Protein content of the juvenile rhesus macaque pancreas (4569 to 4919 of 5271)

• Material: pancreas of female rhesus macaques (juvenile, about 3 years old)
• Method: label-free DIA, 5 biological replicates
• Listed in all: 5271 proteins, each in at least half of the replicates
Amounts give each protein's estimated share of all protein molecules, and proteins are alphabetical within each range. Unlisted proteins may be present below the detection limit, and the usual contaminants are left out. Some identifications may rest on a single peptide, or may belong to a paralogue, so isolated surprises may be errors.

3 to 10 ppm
Id,Description
A0A0H4LDU1,Immunglobulin light chain variable region
A0A1D5Q145,
A0A1D5Q2L2,
A0A1D5Q2L9,
A0A1D5Q4K0,
A0A1D5Q5L2,
A0A1D5Q5Y1,
A0A1D5Q612,
A0A1D5Q938,
A0A1D5QAG0,
A0A1D5QAK0,
A0A1D5QDG0,
A0A1D5QFG0,
A0A1D5QFQ1,
A0A1D5QIQ3,
A0A1D5QMH5,
A0A1D5QNK9,
A0A1D5QNS7,
A0A1D5QPP4,
A0A1D5QRI4,
A0A1D5QRK1,
A0A1D5QTU2,
A0A1D5QUH2,
A0A1D5QV17,
A0A1D5QWA3,
A0A1D5QX55,
A0A1D5QY58,
A0A1D5QZJ3,
A0A1D5R074,
A0A1D5R1D9,
A0A1D5R6C2,
A0A1D5R801,
A0A1D5R8E1,
A0A1D5R8V4,
A0A1D5R933,
A0A1D5RCC9,
A0A1D5RCZ4,
A0A1D5RET4,
A0A1D5RJP1,
ABCB4,ATP binding cassette subfamily B member 4
ABHD13,Protein ABHD13
ACBD5,Acyl-CoA-binding domain-containing protein 5
ACOX3,Acyl-coenzyme A oxidase
AEBP1,Adipocyte enhancer-binding protein 1
AGFG1,Arf-GAP domain and FG repeat-containing protein 1
AGR2,"Anterior gradient 2, protein disulphide isomerase family member"
AK6,Adenylate kinase isoenzyme 6 isoform a
ANK2,Ankyrin 2
ASF1A,Anti-silencing function 1A histone chaperone
ATG101,Autophagy-related protein 101
ATG2B,Autophagy related 2B
ATM,Serine-protein kinase ATM
BAG5,BAG family molecular chaperone regulator 5
BOK,Bcl-2-related ovarian killer protein
BRD3,Bromodomain containing 3
BTK,Mitochondrial import inner membrane translocase subunit
C12H2orf88,Small membrane A-kinase anchor protein
C14orf101,Transmembrane protein 260
C19orf52,Translocase of inner mitochondrial membrane 29
C1H1orf198,Chromosome 1 C1orf198 homolog
C1S,Complement C1s subcomponent
C4H6orf132,Chromosome 4 C6orf132 homolog
C8B,Complement component C8 beta chain
CAMK1D,calcium/calmodulin-dependent protein kinase
CCND3,Mediator of RNA polymerase II transcription subunit 20
CD276,CD276 antigen
CDC16,Cell division cycle 16
CDC27,Cell division cycle protein 27 homolog
CFD,Complement factor D
CHCHD5,Coiled-coil-helix-coiled-coil-helix domain containing 5
CHCHD6,Coiled-coil-helix-coiled-coil-helix domain containing 6
CHL1,Neural cell adhesion molecule L1-like protein
CLCN7,Chloride channel protein
CNOT6L,poly(A)-specific ribonuclease
CPEB3,Cytoplasmic polyadenylation element binding protein 3
CRYZL1,Quinone oxidoreductase-like protein 1
CTCF,Transcriptional repressor CTCF
CTNNAL1,Alpha-catulin
CYFIP2,Cytoplasmic FMR1-interacting protein
DDHD2,DDHD domain containing 2
DDX50,ATP-dependent RNA helicase DDX50
DEF6,IRF4-binding protein
DGAT1,O-acyltransferase
DGKQ,Diacylglycerol kinase
DIS3,Exosome complex exonuclease RRP44
DNAJB6,DnaJ heat shock protein family (Hsp40) member B6
DNAJC9,DnaJ homolog subfamily C member 9
DPM3,Dolichol-phosphate mannosyltransferase subunit 3
EDARADD,Ectodysplasin-A receptor-associated adapter protein
EGK_00105,45 kDa calcium-binding protein
EGK_03797,Coenzyme Q-binding protein COQ10 START domain-containing protein
EGK_07778,nucleoside-diphosphate kinase
EGK_08043,Gamma-glutamyltransferase 6
EGK_08374,"Transcription elongation factor, mitochondrial"
EGK_09066,N-sulfoglucosamine sulfohydrolase
EGK_09518,Metallophosphoesterase 1
EGK_09827,WD repeat-containing protein 18
EGK_10696,IRG-type G domain-containing protein
EGK_10754,DNA-directed RNA polymerase I subunit RPA34
EGK_11359,E3 ubiquitin-protein ligase
EGK_11884,"Phosphatidylinositol 4,5-bisphosphate 3-kinase catalytic subunit alpha isoform"
EGK_12185,Programmed cell death 6-interacting protein
EGK_14438,"Phenylalanine--tRNA ligase, mitochondrial"
EGK_15148,CMP-sialic acid transporter
EGK_15166,Midasin
EGK_16711,Aminopeptidase
EGK_17428,"Creatine kinase U-type, mitochondrial"
EGK_19801,RUN and FYVE domain-containing protein 2
EGK_20166,Uroporphyrinogen-III synthase
EGK_20633,Histone deacetylase
F6RPS6,
F6S3T8,
F6W9R6,
F7AHN7,
F7AKV2,
F7AS16,
F7BPV5,
F7C564,
F7CLE6,
F7CQZ2,
F7EGP4,
F7GTZ5,
F7H436,
F7H6P7,
F7HB63,SRCR domain-containing protein
F7HIK9,
F7HM20,
F7HPK4,
FAM165B,Chromosome 21 open reading frame 51
FASTKD5,FAST kinase domains 5
FBXL15,F-box/LRR-repeat protein 15
FBXW10B,F-box and WD repeat domain containing 10B
FIBP,FGF1 intracellular binding protein
FMR1,Fragile X messenger ribonucleoprotein 1
GEMIN4,Gem nuclear organelle associated protein 4
GTF3C5,General transcription factor 3C polypeptide 5
GUCY1A2,Guanylate cyclase soluble subunit alpha-2
GULP1,PTB domain-containing engulfment adapter protein 1
H9FXU6,
HACL1,2-hydroxyacyl-CoA lyase 1
HEATR3,HEAT repeat-containing protein 3
HEATR5B,HEAT repeat-containing protein 5B
HERC4,Probable E3 ubiquitin-protein ligase HERC4
INPP5A,inositol-polyphosphate 5-phosphatase
ITSN1,Intersectin-1
KIAA1217,Sickle tail protein homolog isoform 1
KIF16B,Kinesin family member 16B
KSR1,Kinase suppressor of ras 1
LACTB,"Serine beta-lactamase-like protein LACTB, mitochondrial"
LMOD1,Leiomodin-1
LOC100430373,Peptidyl-prolyl cis-trans isomerase
LRG1,Leucine rich alpha-2-glycoprotein 1
MAK16,Protein MAK16 homolog
MAP7D1,MAP7 domain-containing protein 1
MARVELD2,MARVEL domain containing 2
MDC1,Mediator of DNA damage checkpoint 1
ME3,Malic enzyme
MPRIP,Myosin phosphatase Rho-interacting protein
MROH1,Maestro heat like repeat family member 1
MRTO4,Ribosome assembly factor mrt4
MUCL1,Mucin-like 1
NDE1,NudE neurodevelopment protein 1
NDST1,Bifunctional heparan sulfate N-deacetylase/N-sulfotransferase 1
NEDD4,E3 ubiquitin-protein ligase
NEK1,non-specific serine/threonine protein kinase
NOP10,H/ACA ribonucleoprotein complex subunit 3
NRBP1,Nuclear receptor-binding protein
OAS1,2'-5' oligoadenylate synthase
PCM1,Pericentriolar material 1
PCOLCE,Procollagen C-endopeptidase enhancer 1
PDE3A,Phosphodiesterase
PEA15,Astrocytic phosphoprotein PEA-15
PHC3,Polyhomeotic homolog 3
PIGK,GPI-anchor transamidase
PIGX,Phosphatidylinositol-glycan biosynthesis class X protein
PIPOX,Peroxisomal sarcosine oxidase
PLCG1,"1-phosphatidylinositol 4,5-bisphosphate phosphodiesterase gamma"
PLCG2,"1-phosphatidylinositol 4,5-bisphosphate phosphodiesterase gamma"
PLSCR3,Phospholipid scramblase
PLXDC2,Plexin domain containing 2
POP7,Ribonuclease P protein subunit p20
PPIC,Peptidyl-prolyl cis-trans isomerase
PPP1R13L,Protein phosphatase 1 regulatory subunit 13 like
PPP6R1,Protein phosphatase 6 regulatory subunit 1
PTPN2,Tyrosine-protein phosphatase non-receptor type
PWP2,Periodic tryptophan protein 2 homolog
QRSL1,"Glutamyl-tRNA(Gln) amidotransferase subunit A, mitochondrial"
RAB19,Ras-related protein Rab-19
RAC2,small monomeric GTPase
RAE1,Rae1 protein homolog
RALGAPA1,Ral GTPase activating protein catalytic subunit alpha 1
RECK,Reversion-inducing cysteine-rich protein with Kazal motifs
REPS1,RALBP1 associated Eps domain containing 1
REPS2,RALBP1 associated Eps domain containing 2
RIT1,small monomeric GTPase
RNASE6,Ribonuclease K6
RNF20,E3 ubiquitin protein ligase
RNF213,E3 ubiquitin-protein ligase RNF213
RNF40,E3 ubiquitin protein ligase
RPA3,Replication protein A 14 kDa subunit
RTF1,RNA polymerase-associated protein RTF1 homolog
RWDD2B,RWD domain containing 2B
S100A13,Protein S100-A13
S100A16,Protein S100
S100A8,Protein S100
SAAL1,Protein SAAL1
SAP30BP,SAP30 binding protein
SCPEP1,Carboxypeptidase
SCYL2,SCY1-like protein 2
SDAD1,Protein SDA1
SEPTIN6,Septin
SERAC1,Protein SERAC1
SGSM1,Small G protein signaling modulator 1
SIL1,Nucleotide exchange factor SIL1
SLC25A35,Solute carrier family 25 member 35
SLC35C2,Solute carrier family 35 member C2
SLC4A1AP,Solute carrier family 4 member 1 adaptor protein
SMIM7,Mediator complex subunit 26
SPAST,Spastin
SRGAP2,SLIT-ROBO Rho GTPase-activating protein 2
SSU72,RNA polymerase II subunit A C-terminal domain phosphatase SSU72
ST3GAL1,"CMP-N-acetylneuraminate-beta-galactosamide-alpha-2,3-sialyltransferase 1"
ST3GAL6,"Type 2 lactosamine alpha-2,3-sialyltransferase"
STARD7,"StAR-related lipid transfer protein 7, mitochondrial"
STK3,Serine/threonine-protein kinase 3
SUGP2,SURP and G-patch domain containing 2
SUMF2,Sulfatase modifying factor 2
SUN2,SUN domain-containing protein 2 isoform b
TAF15,TATA-box binding protein associated factor 15
TBC1D10B,TBC1 domain family member 10B
TDRD3,Tudor domain-containing protein 3
THAP11,THAP domain-containing protein 11
THOC3,THO complex subunit 3
THY1,Thy-1 membrane glycoprotein
TIMMDC1,"Complex I assembly factor TIMMDC1, mitochondrial"
TLE2,"TLE family member 2, transcriptional corepressor"
TMEM208,Transmembrane protein 208
TMEM38B,Transmembrane protein 38B
TOR1B,Torsin family 1 member B
TP53I3,Quinone oxidoreductase PIG3 isoform 1
TRAF2,TNF receptor-associated factor
TSPAN9,Tetraspanin-9
TXNL4A,Thioredoxin-like protein
TYK2,Tyrosine-protein kinase
UBR2,E3 ubiquitin-protein ligase
UBR3,E3 ubiquitin-protein ligase
USP24,Ubiquitin carboxyl-terminal hydrolase 24
UTP18,U3 small nucleolar RNA-associated protein 18 homolog
VEGFA,Vascular permeability factor
VWF,von Willebrand factor
WDR20,WD repeat-containing protein 20 isoform 3
WDR3,WD repeat-containing protein 3
WDR41,WD repeat-containing protein 41
WDR6,tRNA (34-2'-O)-methyltransferase regulator WDR6
WLS,Wnt ligand secretion mediator
XAB2,Pre-mRNA-splicing factor SYF1
XPC,p125
XPO4,Exportin-4
YIF1B,Protein YIF1
YTHDF2,YTH domain-containing family protein
ZC2HC1A,Zinc finger C2HC domain-containing protein 1A
ZFP36L1,mRNA decay activator protein ZFP36
ZGPAT,Zinc finger CCCH-type with G patch domain-containing protein
ZNF621,Zinc finger protein 621

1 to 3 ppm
Gene or accession,Protein name
A0A1D5Q3F5,
A0A1D5QEU9,
A0A1D5QJZ0,
ABCC4,Multidrug resistance-associated protein 4
ABRACL,Costars family protein ABRACL
ACOT8,Acyl-coenzyme A thioesterase 8
AFG2A,ATPase family gene 2 protein homolog A
AFTPH,Aftiphilin
ANKRD17,Ankyrin repeat domain-containing protein 17
ANKS1A,Ankyrin repeat and SAM domain-containing protein 1A
ARHGAP35,Rho GTPase-activating protein 35
ARID1B,AT-rich interaction domain 1B
ATP8A1,Phospholipid-transporting ATPase
BAZ1B,Tyrosine-protein kinase BAZ1B
BCAP29,tRNA-dihydrouridine(20a/20b) synthase [NAD(P)+]-like
BICD2,BICD cargo adaptor 2
CAMLG,Guided entry of tail-anchored proteins factor
CHAMP1,Chromosome alignment-maintaining phosphoprotein 1
CNTN1,Contactin-1
CRNKL1,Crooked neck-like protein 1
DAPK3,non-specific serine/threonine protein kinase
DGKZ,Diacylglycerol kinase
DHX16,Pre-mRNA-splicing factor ATP-dependent RNA helicase DHX16
DIPK2A,Divergent protein kinase domain 2A
DPP4,Dipeptidyl peptidase 4
DVL1,Dishevelled segment polarity protein 1
EGK_03182,Interleukin-17 receptor C/E N-terminal domain-containing protein
EGK_03970,"Acyl-CoA synthetase short-chain family member 3, mitochondrial"
EGK_05436,Exocyst complex component
EGK_05903,DNA-binding protein SMUBP-2
EGK_06107,Integrator complex subunit 5
EGK_06949,Ig-like domain-containing protein
EGK_07520,Tudor domain-containing protein 7
EGK_07855,Cell division protein kinase 9
EGK_13890,D-ribitol-5-phosphate cytidylyltransferase
EGK_15996,Cytochrome P450
EGK_17013,Rho guanine nucleotide exchange factor 37
EGK_17115,Dedicator of cytokinesis protein 2
EGK_18661,Mammalian defensins domain-containing protein
F5A870,Low affinity immunoglobulin gamma Fc region receptor III-A
F6Q3E3,
F6QHU6,
F7DA70,
F7GBC7,
F7GWJ4,
F7HMU2,
FOLH1B,Folate hydrolase 1
FRMD8,FERM domain-containing protein 8
FRMPD1,FERM and PDZ domain-containing protein 1
G7N9V5,
GORAB,RAB6-interacting golgin
GTF3C3,General transcription factor 3C polypeptide 3 isoform 1
H6PD,Hexose-6-phosphate dehydrogenase/glucose 1-dehydrogenase
HDGFL2,Hepatoma-derived growth factor-related protein 2
HTATSF1,17S U2 SnRNP complex component HTATSF1
JAK1,Tyrosine-protein kinase
KHNYN,KH and NYN domain containing
KTI12,Protein KTI12 homolog
METTL1,tRNA (guanine-N(7)-)-methyltransferase
MFGE8,Lactadherin isoform a
MRPS30,Mitochondrial ribosomal protein S30
MSH6,DNA mismatch repair protein
MTPAP,Mitochondrial poly(A) polymerase
MTUS1,Microtubule associated scaffold protein 1
MUL1,Mitochondrial ubiquitin ligase activator of NFKB 1
MYD88,Myeloid differentiation primary response protein MyD88
PIP4K2A,Phosphatidylinositol 5-phosphate 4-kinase type-2 alpha
PITPNM1,Membrane-associated phosphatidylinositol transfer protein 1 isoform a
PRMT6,Protein arginine N-methyltransferase 6
PRPF18,Pre-mRNA-splicing factor 18
PTPRA,Receptor-type tyrosine-protein phosphatase alpha
PTPRK,Receptor-type tyrosine-protein phosphatase kappa
RPF2,Ribosome production factor 2 homolog
SGCE,Epsilon-sarcoglycan
SH2D4A,SH2 domain containing 4A
SLC25A51,Mitochondrial carrier triple repeat protein 1
SLC38A4,Solute carrier family 38 member 4
STK38,non-specific serine/threonine protein kinase
SULT2B1,Sulfotransferase
TCF25,Transcription factor 25
UBE2G1,Ubiquitin-conjugating enzyme E2 G1
UTP20,UTP20 small subunit processome component
UXT,Protein UXT
VIPAS39,Spermatogenesis-defective protein 39 homolog
ZC3H18,Zinc finger CCCH-type containing 18
ZC3H7A,Zinc finger CCCH-type containing 7A
ZNF622,Cytoplasmic 60S subunit biogenesis factor ZNF622